# Candida albicans ARO4 Phospho-2-dehydro-3-deoxyheptonate aldolase, tyrosine-inhibited

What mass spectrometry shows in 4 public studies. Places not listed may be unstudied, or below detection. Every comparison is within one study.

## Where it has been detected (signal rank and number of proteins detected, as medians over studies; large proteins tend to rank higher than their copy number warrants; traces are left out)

• cultured cells | #140 of 3600 (3 studies, 140 to 200)
• bone marrow-derived macrophages (Mus musculus with Candida albicans) | #950 of 9300 (1 study)

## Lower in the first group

• Candida albicans SC5314 cells | Spider medium vs YNB minimal medium | 2.1× (n=4)